== NP_999471.1 peroxisomal multifunctional enzyme type 2, Sus scrofa ==

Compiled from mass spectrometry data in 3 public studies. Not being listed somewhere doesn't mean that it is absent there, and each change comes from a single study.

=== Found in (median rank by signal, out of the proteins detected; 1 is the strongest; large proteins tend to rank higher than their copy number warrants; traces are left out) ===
- heart [#700 of 1700 (1 study)]
- skeletal muscle [#820 of 1800 (2 studies, 740 to 900)]
- skeletal muscle (upper arm) [#890 of 1600 (1 study)]
- skeletal muscle (thigh) [#950 of 1700 (1 study)]
- muscle satellite cells [#1300 of 2700 (1 study)]